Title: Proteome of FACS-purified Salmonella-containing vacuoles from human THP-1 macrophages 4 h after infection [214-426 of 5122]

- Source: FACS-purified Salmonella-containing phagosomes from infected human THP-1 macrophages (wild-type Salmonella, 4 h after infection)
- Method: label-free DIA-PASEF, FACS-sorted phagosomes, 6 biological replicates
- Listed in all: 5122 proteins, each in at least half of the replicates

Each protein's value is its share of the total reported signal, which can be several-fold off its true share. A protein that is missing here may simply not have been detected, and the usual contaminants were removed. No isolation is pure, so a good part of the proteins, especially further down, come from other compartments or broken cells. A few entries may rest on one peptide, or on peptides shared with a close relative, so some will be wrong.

- LGALS9 (Galectin-9) [O00182]  0.088%, usual location: cytoplasm and nucleus
- ALDH2 (Aldehyde dehydrogenase, mitochondrial) [P05091]  0.088%, usual location: mitochondrion
- TXNDC12 (Thioredoxin domain-containing protein 12) [O95881]  0.088%, usual location: endoplasmic reticulum
- ATP5MJ (ATP synthase F(0) complex subunit j, mitochondrial) [P56378]  0.087%, usual location: mitochondrion
- MYDGF (Myeloid-derived growth factor) [Q969H8]  0.087%, usual location: secreted and endoplasmic reticulum
- RAC2 (Ras-related C3 botulinum toxin substrate 2) [P15153]  0.087%, usual location: cytoplasm
- COMT (Catechol O-methyltransferase) [P21964]  0.087%, usual location: cytoplasm and cell membrane
- RPL14 (Large ribosomal subunit protein eL14) [P50914]  0.086%, usual location: cytoplasm
- TGFB1 (Transforming growth factor beta-1 proprotein) [P01137]  0.086%, usual location: secreted and extracellular space
- ompC (Outer membrane porin C) [A0A0H3NJI9] from Salmonella enterica  0.085%, usual location: cell outer membrane
- PTGS1 (Prostaglandin G/H synthase 1) [P23219]  0.085%, usual location: microsome membrane and endoplasmic reticulum
- TMX1 (Thioredoxin-related transmembrane protein 1) [Q9H3N1]  0.085%, usual location: endoplasmic reticulum and mitochondrion
- PDHA1 (Pyruvate dehydrogenase E1 component subunit alpha, somatic form, mitochondrial) [P08559]  0.085%, usual location: mitochondrion
- NDUFB3 (NADH dehydrogenase [ubiquinone] 1 beta subcomplex subunit 3) [O43676]  0.084%, usual location: mitochondrion
- PDIA4 (Protein disulfide-isomerase A4) [P13667]  0.084%, usual location: endoplasmic reticulum and melanosome
- HSD17B4 (Peroxisomal multifunctional enzyme type 2) [P51659]  0.084%, usual location: peroxisome
- ACOX1 (Peroxisomal acyl-coenzyme A oxidase 1) [Q15067]  0.084%, usual location: peroxisome
- ATP5PF (ATP synthase peripheral stalk subunit F6, mitochondrial) [P18859]  0.084%, usual location: mitochondrion
- NDUFB4 (NADH dehydrogenase [ubiquinone] 1 beta subcomplex subunit 4) [O95168]  0.083%, usual location: mitochondrion
- ATP5MK (ATP synthase F(0) complex subunit k, mitochondrial) [Q96IX5]  0.083%, usual location: mitochondrion
- NDUFAF3 (NADH dehydrogenase [ubiquinone] 1 alpha subcomplex assembly factor 3) [Q9BU61]  0.082%, usual location: nucleus and mitochondrion
- PPIF (Peptidyl-prolyl cis-trans isomerase F, mitochondrial) [P30405]  0.082%, usual location: mitochondrion
- FH (Fumarate hydratase, mitochondrial) [P07954]  0.082%, usual location: mitochondrion and cytoplasm
- TFAM (Transcription factor A, mitochondrial) [Q00059]  0.081%, usual location: mitochondrion
- AGK (Acylglycerol kinase, mitochondrial) [Q53H12]  0.081%, usual location: mitochondrion
- ESYT1 (Extended synaptotagmin-1) [Q9BSJ8]  0.081%, usual location: endoplasmic reticulum and cell membrane
- RPS18 (Small ribosomal subunit protein uS13) [P62269]  0.08%, usual location: cytoplasm
- atpA (ATP synthase subunit alpha) [A0A0H3NNA2] from Salmonella enterica  0.08%
- NDUFV2 (NADH dehydrogenase [ubiquinone] flavoprotein 2, mitochondrial) [P19404]  0.08%, usual location: mitochondrion
- STT3B (Dolichyl-diphosphooligosaccharide--protein glycosyltransferase subunit STT3B) [Q8TCJ2]  0.08%, usual location: endoplasmic reticulum
- fliC (Flagellin) [A0A0H3NMJ6] from Salmonella enterica  0.08%
- BCAP31 (B-cell receptor-associated protein 31) [P51572]  0.08%, usual location: endoplasmic reticulum
- GFM1 (Elongation factor G, mitochondrial) [Q96RP9]  0.079%, usual location: mitochondrion
- ATP5ME (ATP synthase F(0) complex subunit e, mitochondrial) [P56385]  0.079%, usual location: mitochondrion
- SEC61B (Protein transport protein Sec61 subunit beta) [P60468]  0.078%, usual location: endoplasmic reticulum
- RPL7 (Large ribosomal subunit protein uL30) [P18124]  0.078%, usual location: cytoplasm
- UQCRQ (Cytochrome b-c1 complex subunit 8) [O14949]  0.078%, usual location: mitochondrion
- CNPY2 (Protein canopy homolog 2) [Q9Y2B0]  0.077%, usual location: endoplasmic reticulum
- TOMM70 (Mitochondrial import receptor subunit TOM70) [O94826]  0.077%, usual location: mitochondrion
- TUBA1C (Tubulin alpha-1C chain) [Q9BQE3]  0.077%, usual location: cytoplasm and cytoskeleton
- RPL8 (Large ribosomal subunit protein uL2) [P62917]  0.077%, usual location: cytoplasm
- MRPL15 (Large ribosomal subunit protein uL15m) [Q9P015]  0.076%, usual location: mitochondrion
- TIMM50 (Mitochondrial import inner membrane translocase subunit TIM50) [Q3ZCQ8]  0.076%, usual location: mitochondrion and nucleus
- rpmB (Large ribosomal subunit protein bL28) [A0A0H3NHF0] from Salmonella enterica  0.075%
- MRPL41 (Large ribosomal subunit protein mL41) [Q8IXM3]  0.075%, usual location: mitochondrion
- MYL6 (Myosin light polypeptide 6) [P60660]  0.075%
- H3-7 (Histone H3-7) [Q5TEC6]  0.074%, usual location: nucleus and chromosome
- RALB (Ras-related protein Ral-B) [P11234]  0.074%, usual location: cell membrane and midbody
- ITGA5 (Integrin alpha-5) [P08648]  0.074%, usual location: cell membrane and cell junction
- rplJ (Large ribosomal subunit protein uL10) [A0A0H3NV54] from Salmonella enterica  0.073%
- NUCB2 (Nucleobindin-2) [P80303]  0.073%, usual location: Golgi and membrane
- SUCLA2 (Succinate--CoA ligase [ADP-forming] subunit beta, mitochondrial) [Q9P2R7]  0.073%, usual location: mitochondrion
- CHCHD3 (MICOS complex subunit MIC19) [Q9NX63]  0.073%, usual location: mitochondrion and cytoplasm
- TUBB6 (Tubulin beta-6 chain) [Q9BUF5]  0.073%, usual location: cytoplasm and cytoskeleton
- SEC61A1 (Protein transport protein Sec61 subunit alpha isoform 1) [P61619]  0.073%, usual location: endoplasmic reticulum
- RPL7A (Large ribosomal subunit protein eL8) [P62424]  0.072%, usual location: cytoplasm
- H1-5 (Histone H1.5) [P16401]  0.072%, usual location: nucleus and chromosome
- PRDX5 (Peroxiredoxin-5, mitochondrial) [P30044]  0.071%, usual location: mitochondrion and cytoplasm
- LDHA (L-lactate dehydrogenase A chain) [P00338]  0.071%, usual location: cytoplasm
- ENO1 (Alpha-enolase) [P06733]  0.071%, usual location: cytoplasm and cell membrane
- CAP1 (Adenylyl cyclase-associated protein 1) [Q01518]  0.071%, usual location: cell membrane
- MRPL19 (Large ribosomal subunit protein bL19m) [P49406]  0.07%, usual location: mitochondrion
- TAPBP (Tapasin) [O15533]  0.07%, usual location: endoplasmic reticulum
- RPL12 (Large ribosomal subunit protein uL11) [P30050]  0.069%, usual location: cytoplasm
- TSFM (Elongation factor Ts, mitochondrial) [P43897]  0.069%, usual location: mitochondrion
- SLC25A13 (Electrogenic aspartate/glutamate antiporter SLC25A13, mitochondrial) [Q9UJS0]  0.068%, usual location: mitochondrion
- NDUFS8 (NADH dehydrogenase [ubiquinone] iron-sulfur protein 8, mitochondrial) [O00217]  0.068%, usual location: mitochondrion
- RPL30 (Large ribosomal subunit protein eL30) [P62888]  0.068%, usual location: cytoplasm
- SCARB2 (Lysosome membrane protein 2) [Q14108]  0.068%, usual location: lysosome
- ACAD9 (Complex I assembly factor ACAD9, mitochondrial) [Q9H845]  0.068%, usual location: mitochondrion
- MRPS23 (Small ribosomal subunit protein mS23) [Q9Y3D9]  0.068%, usual location: mitochondrion
- ARPC4 (Actin-related protein 2/3 complex subunit 4) [P59998]  0.067%, usual location: cytoplasm and cytoskeleton
- ECI1 (Enoyl-CoA delta isomerase 1, mitochondrial) [P42126]  0.067%, usual location: mitochondrion
- FAM162A (Protein FAM162A) [Q96A26]  0.067%, usual location: mitochondrion
- LYZ (Lysozyme C) [P61626]  0.067%, usual location: secreted
- PGAM5 (Serine/threonine-protein phosphatase PGAM5, mitochondrial) [Q96HS1]  0.067%, usual location: mitochondrion
- STOML2 (Stomatin-like protein 2, mitochondrial) [Q9UJZ1]  0.067%, usual location: cell membrane and mitochondrion
- RPL18A (Large ribosomal subunit protein eL20) [Q02543]  0.067%, usual location: cytoplasm
- MRPL4 (Large ribosomal subunit protein uL4m) [Q9BYD3]  0.067%, usual location: mitochondrion
- RPS4X (Small ribosomal subunit protein eS4, X isoform) [P62701]  0.066%, usual location: cytoplasm and nucleus
- H3C1/H3-3A/H3-4/… (Histone H3.1) [P68431]  0.066%, usual location: nucleus and chromosome
- MRPS27 (Small ribosomal subunit protein mS27) [Q92552]  0.065%, usual location: cytoplasm and mitochondrion
- CISD2 (CDGSH iron-sulfur domain-containing protein 2) [Q8N5K1]  0.065%, usual location: endoplasmic reticulum and mitochondrion
- RPLP0 (Large ribosomal subunit protein uL10) [P05388]  0.065%, usual location: nucleus and cytoplasm
- GLS (Glutaminase kidney isoform, mitochondrial) [O94925]  0.065%, usual location: mitochondrion and cytoplasm
- NDUFA9 (NADH dehydrogenase [ubiquinone] 1 alpha subcomplex subunit 9, mitochondrial) [Q16795]  0.065%, usual location: mitochondrion
- RAP1B (Ras-related protein Rap-1b) [P61224]  0.064%, usual location: cell membrane and cytoplasm
- RPL15 (Large ribosomal subunit protein eL15) [P61313]  0.064%, usual location: cytoplasm
- RAB1A (Ras-related protein Rab-1A) [P62820]  0.064%, usual location: Golgi and endoplasmic reticulum
- STOM (Stomatin) [P27105]  0.064%, usual location: cell membrane and cytoplasm
- MRPL17 (Large ribosomal subunit protein bL17m) [Q9NRX2]  0.064%, usual location: mitochondrion
- ISOC2 (Isochorismatase domain-containing protein 2) [Q96AB3]  0.064%, usual location: cytoplasm and nucleus
- ETFB (Electron transfer flavoprotein subunit beta) [P38117]  0.064%, usual location: mitochondrion
- TMED10 (Transmembrane emp24 domain-containing protein 10) [P49755]  0.063%, usual location: endoplasmic reticulum and Golgi
- TUBB (Tubulin beta chain) [P07437]  0.063%, usual location: cytoplasm and cytoskeleton
- SYPL1 (Synaptophysin-like protein 1) [Q16563]  0.063%, usual location: cytoplasmic vesicle membrane and melanosome
- DARS2 (Aspartate--tRNA ligase, mitochondrial) [Q6PI48]  0.063%, usual location: mitochondrion
- HSP90AB1 (Heat shock protein HSP 90-beta) [P08238]  0.063%, usual location: cytoplasm and melanosome
- NDUFS5 (NADH dehydrogenase [ubiquinone] iron-sulfur protein 5) [O43920]  0.062%, usual location: mitochondrion
- MYO1G (Unconventional myosin-Ig) [B0I1T2]  0.062%, usual location: cell membrane and cell projection
- SLC25A19 (Mitochondrial thiamine pyrophosphate carrier) [Q9HC21]  0.062%, usual location: mitochondrion
- CEPT1 (Choline/ethanolaminephosphotransferase 1) [Q9Y6K0]  0.062%, usual location: endoplasmic reticulum and nucleus
- ATP1A1 (Sodium/potassium-transporting ATPase subunit alpha-1) [P05023]  0.062%, usual location: cell membrane and basolateral cell membrane
- SERPINH1 (Serpin H1) [P50454]  0.061%, usual location: endoplasmic reticulum
- ATP2A2 (Sarcoplasmic/endoplasmic reticulum calcium ATPase 2) [P16615]  0.061%, usual location: endoplasmic reticulum and sarcoplasmic reticulum membrane
- S100A9 (Protein S100-A9) [P06702]  0.061%, usual location: secreted and cytoplasm
- RPL27 (Large ribosomal subunit protein eL27) [P61353]  0.061%, usual location: cytoplasm and cytosol
- ACTA1 (Actin, alpha skeletal muscle) [P68133]  0.061%, usual location: cytoplasm and cytoskeleton
- TECR (Very-long-chain enoyl-CoA reductase) [Q9NZ01]  0.061%, usual location: endoplasmic reticulum
- NDUFA8 (NADH dehydrogenase [ubiquinone] 1 alpha subcomplex subunit 8) [P51970]  0.06%, usual location: mitochondrion
- VAPA (Vesicle-associated membrane protein-associated protein A) [Q9P0L0]  0.06%, usual location: endoplasmic reticulum and cell membrane
- HPCAL1 (Hippocalcin-like protein 1) [P37235]  0.06%, usual location: membrane
- SAMM50 (Sorting and assembly machinery component 50 homolog) [Q9Y512]  0.06%, usual location: mitochondrion and cytoplasm
- TMCO1 (Calcium load-activated calcium channel) [Q9UM00]  0.06%, usual location: endoplasmic reticulum and Golgi
- NUP210 (Nuclear pore membrane glycoprotein 210) [Q8TEM1]  0.06%, usual location: nucleus and nuclear pore complex
- GNAI3 (Guanine nucleotide-binding protein G(i) subunit alpha-3) [P08754]  0.06%, usual location: cytoplasm and cell membrane
- cspC (Cold shock-like protein CspC) [A0A0H3NHM6] from Salmonella enterica  0.059%
- NDUFB9 (NADH dehydrogenase [ubiquinone] 1 beta subcomplex subunit 9) [Q9Y6M9]  0.059%, usual location: mitochondrion
- NDUFA10 (NADH dehydrogenase [ubiquinone] 1 alpha subcomplex subunit 10, mitochondrial) [O95299]  0.059%, usual location: mitochondrion
- ERP44 (Endoplasmic reticulum resident protein 44) [Q9BS26]  0.059%, usual location: endoplasmic reticulum
- SUCLG1 (Succinate--CoA ligase [ADP/GDP-forming] subunit alpha, mitochondrial) [P53597]  0.059%, usual location: mitochondrion
- AK2 (Adenylate kinase 2, mitochondrial) [P54819]  0.059%, usual location: mitochondrion
- TIMM44 (Mitochondrial import inner membrane translocase subunit TIM44) [O43615]  0.059%, usual location: mitochondrion
- OCIAD1 (OCIA domain-containing protein 1) [Q9NX40]  0.058%, usual location: endosome
- IVD (Isovaleryl-CoA dehydrogenase, mitochondrial) [P26440]  0.058%, usual location: mitochondrion
- RAB11B (Ras-related protein Rab-11B) [Q15907]  0.058%, usual location: recycling endosome membrane and cytoplasmic vesicle
- SLC1A4 (Neutral amino acid transporter A) [P43007]  0.058%, usual location: membrane and melanosome
- MPDU1 (Mannose-P-dolichol utilization defect 1 protein) [O75352]  0.057%, usual location: membrane
- H2BC26 (Histone H2B type 3-B) [Q8N257]  0.057%, usual location: nucleus and chromosome
- MTX1 (Metaxin-1) [Q13505]  0.057%, usual location: membrane and mitochondrion
- ALDOA (Fructose-bisphosphate aldolase A) [P04075]  0.057%, usual location: cytoplasm and myofibril
- MTDH (Protein LYRIC) [Q86UE4]  0.056%, usual location: endoplasmic reticulum and nucleus
- hupA (DNA-binding protein HU-alpha) [A0A0H3NIN1] from Salmonella enterica  0.056%
- CYP27A1 (Sterol 26-hydroxylase, mitochondrial) [Q02318]  0.056%, usual location: mitochondrion
- PSAP (Prosaposin) [P07602]  0.055%, usual location: lysosome and secreted
- gapA (Glyceraldehyde-3-phosphate dehydrogenase) [A0A0H3NCD1] from Salmonella enterica  0.055%
- GATD3 (Glutamine amidotransferase-like class 1 domain-containing protein 3, mitochondrial) [P0DPI2]  0.054%, usual location: mitochondrion
- TUBA4A (Tubulin alpha-4A chain) [P68366]  0.054%, usual location: cytoplasm and cytoskeleton
- rplU (Large ribosomal subunit protein bL21) [A0A0H3NM85] from Salmonella enterica  0.054%
- PRDX4 (Peroxiredoxin-4) [Q13162]  0.054%, usual location: cytoplasm and endoplasmic reticulum
- GNB2 (Guanine nucleotide-binding protein G(I)/G(S)/G(T) subunit beta-2) [P62879]  0.054%, usual location: cytoplasm and perinuclear region
- MPC2 (Mitochondrial pyruvate carrier 2) [O95563]  0.054%, usual location: mitochondrion
- LGALS1 (Galectin-1) [P09382]  0.054%, usual location: secreted and extracellular space
- MRPL55 (Large ribosomal subunit protein mL55) [Q7Z7F7]  0.054%, usual location: mitochondrion
- CNP (2',3'-cyclic-nucleotide 3'-phosphodiesterase) [P09543]  0.053%, usual location: membrane and melanosome
- FKBP8 (Peptidyl-prolyl cis-trans isomerase FKBP8) [Q14318]  0.053%, usual location: mitochondrion
- TUBB3 (Tubulin beta-3 chain) [Q13509]  0.053%, usual location: cytoplasm and cytoskeleton
- RPL24 (Large ribosomal subunit protein eL24) [P83731]  0.053%, usual location: cytoplasm
- MRPL3 (Large ribosomal subunit protein uL3m) [P09001]  0.053%, usual location: mitochondrion
- SCCPDH (Saccharopine dehydrogenase-like oxidoreductase) [Q8NBX0]  0.053%
- PCK2 (Phosphoenolpyruvate carboxykinase [GTP], mitochondrial) [Q16822]  0.052%, usual location: mitochondrion
- NDUFA5 (NADH dehydrogenase [ubiquinone] 1 alpha subcomplex subunit 5) [Q16718]  0.052%, usual location: mitochondrion
- CLPP (ATP-dependent Clp protease proteolytic subunit, mitochondrial) [Q16740]  0.052%, usual location: mitochondrion
- MTHFD2 (Bifunctional methylenetetrahydrofolate dehydrogenase/cyclohydrolase, mitochondrial) [P13995]  0.052%, usual location: mitochondrion
- PGRMC2 (Membrane-associated progesterone receptor component 2) [O15173]  0.052%, usual location: membrane and nucleus
- AK3 (GTP:AMP phosphotransferase AK3, mitochondrial) [Q9UIJ7]  0.051%, usual location: mitochondrion
- RPL29 (Large ribosomal subunit protein eL29) [P47914]  0.051%, usual location: cytoplasm
- NSF (Vesicle-fusing ATPase) [P46459]  0.051%, usual location: cytoplasm
- SLC3A2 (Amino acid transporter heavy chain SLC3A2) [P08195]  0.051%, usual location: apical cell membrane and cell membrane
- TM9SF4 (Transmembrane 9 superfamily member 4) [Q92544]  0.051%, usual location: membrane and Golgi
- RAB13 (Ras-related protein Rab-13) [P51153]  0.05%, usual location: cell membrane and cytoplasmic vesicle membrane
- ACSL4 (Long-chain-fatty-acid--CoA ligase 4) [O60488]  0.05%, usual location: mitochondrion and peroxisome
- RPL31 (Large ribosomal subunit protein eL31) [P62899]  0.049%, usual location: cytoplasm
- RPLP2 (Large ribosomal subunit protein P2) [P05387]  0.049%
- NDUFB11 (NADH dehydrogenase [ubiquinone] 1 beta subcomplex subunit 11, mitochondrial) [Q9NX14]  0.049%, usual location: mitochondrion
- MT-CYB (Cytochrome b) [P00156]  0.049%, usual location: mitochondrion
- SLC25A10 (Mitochondrial dicarboxylate carrier) [Q9UBX3]  0.049%, usual location: mitochondrion
- CCDC51 (Mitochondrial potassium channel) [Q96ER9]  0.049%, usual location: mitochondrion
- MRPL39 (Large ribosomal subunit protein mL39) [Q9NYK5]  0.049%, usual location: mitochondrion
- YWHAE (14-3-3 protein epsilon) [P62258]  0.049%, usual location: nucleus and cytoplasm
- MYADM (Myeloid-associated differentiation marker) [Q96S97]  0.048%, usual location: membrane
- H2BC12/H2BC5/H2BC4/… (Histone H2B type 1-K) [O60814]  0.048%, usual location: nucleus and chromosome
- MTOR (Serine/threonine-protein kinase mTOR) [P42345]  0.048%, usual location: lysosome and endoplasmic reticulum
- MRPS31 (Small ribosomal subunit protein mS31) [Q92665]  0.048%, usual location: mitochondrion
- GHITM (Growth hormone-inducible transmembrane protein) [Q9H3K2]  0.048%, usual location: mitochondrion
- GPD2 (Glycerol-3-phosphate dehydrogenase, mitochondrial) [P43304]  0.048%, usual location: mitochondrion
- groES (Co-chaperonin GroES) [A0A0H3NPH0] from Salmonella enterica  0.048%
- MT-ND1 (NADH-ubiquinone oxidoreductase chain 1) [P03886]  0.048%, usual location: mitochondrion
- trxA (Thioredoxin) [A0A0H3NUC4] from Salmonella enterica  0.048%
- ICAM1 (Intercellular adhesion molecule 1) [P05362]  0.048%, usual location: membrane
- LACTB (Serine beta-lactamase-like protein LACTB, mitochondrial) [P83111]  0.048%, usual location: mitochondrion
- MRPL44 (Large ribosomal subunit protein mL44) [Q9H9J2]  0.048%, usual location: mitochondrion
- MRPL18 (Large ribosomal subunit protein uL18m) [Q9H0U6]  0.047%, usual location: mitochondrion
- MRPL13 (Large ribosomal subunit protein uL13m) [Q9BYD1]  0.047%, usual location: mitochondrion
- PPT1 (Palmitoyl-protein thioesterase 1) [P50897]  0.047%, usual location: lysosome and secreted
- S100A10 (Protein S100-A10) [P60903]  0.047%
- rplE (Large ribosomal subunit protein uL5) [A0A0H3NIE0] from Salmonella enterica  0.047%
- APOE (Apolipoprotein E) [P02649]  0.047%, usual location: secreted and extracellular space
- NUDT19 (Acyl-coenzyme A diphosphatase NUDT19) [A8MXV4]  0.047%, usual location: peroxisome
- DERL1 (Derlin-1) [Q9BUN8]  0.046%, usual location: endoplasmic reticulum
- HIBCH (3-hydroxyisobutyryl-CoA hydrolase, mitochondrial) [Q6NVY1]  0.046%, usual location: mitochondrion
- ALDH6A1 (Methylmalonate-semialdehyde/malonate-semialdehyde dehydrogenase [acylating], mitochondrial) [Q02252]  0.046%, usual location: mitochondrion
- MRPL49 (Large ribosomal subunit protein mL49) [Q13405]  0.046%, usual location: mitochondrion
- pagN (Adhesin/invasin protein PagN) [A0A0H3N7Z2] from Salmonella enterica  0.046%
- rplQ (Large ribosomal subunit protein bL17) [A0A0H3NGP7] from Salmonella enterica  0.046%
- RPL13A (Large ribosomal subunit protein uL13) [P40429]  0.046%, usual location: cytoplasm
- MYH9 (Myosin-9) [P35579]  0.046%, usual location: cytoplasm and cytoskeleton
- TMED7 (Transmembrane emp24 domain-containing protein 7) [Q9Y3B3]  0.046%, usual location: endoplasmic reticulum and Golgi
- TAP1 (Antigen peptide transporter 1) [Q03518]  0.046%, usual location: endoplasmic reticulum
- SPCS3 (Signal peptidase complex subunit 3) [P61009]  0.045%, usual location: endoplasmic reticulum
- MRPL38 (Large ribosomal subunit protein mL38) [Q96DV4]  0.045%, usual location: mitochondrion
- BCAT2 (Branched-chain-amino-acid aminotransferase, mitochondrial) [O15382]  0.045%, usual location: mitochondrion
- GOLGB1 (Golgin subfamily B member 1) [Q14789]  0.045%, usual location: Golgi
- DAP3 (Small ribosomal subunit protein mS29) [P51398]  0.045%, usual location: mitochondrion
- TACO1 (Translational activator of cytochrome c oxidase 1) [Q9BSH4]  0.045%, usual location: mitochondrion
- MGST3 (Glutathione S-transferase 3, mitochondrial) [O14880]  0.045%, usual location: mitochondrion
- LCP1 (Plastin-2) [P13796]  0.044%, usual location: cytoplasm and cytoskeleton
- IBA57 (Iron-sulfur cluster assembly factor IBA57, mitochondrial) [Q5T440]  0.044%, usual location: mitochondrion
- ACTN4 (Alpha-actinin-4) [O43707]  0.044%, usual location: nucleus and cytoplasm
- MRPS14 (Small ribosomal subunit protein uS14m) [O60783]  0.044%, usual location: mitochondrion
- GNG5 (Guanine nucleotide-binding protein G(I)/G(S)/G(O) subunit gamma-5) [P63218]  0.044%, usual location: cell membrane
- sodB (Superoxide dismutase) [A0A0H3NGB7] from Salmonella enterica  0.044%
- MGAT1 (Alpha-1,3-mannosyl-glycoprotein 2-beta-N-acetylglucosaminyltransferase) [P26572]  0.044%, usual location: Golgi and cytoplasm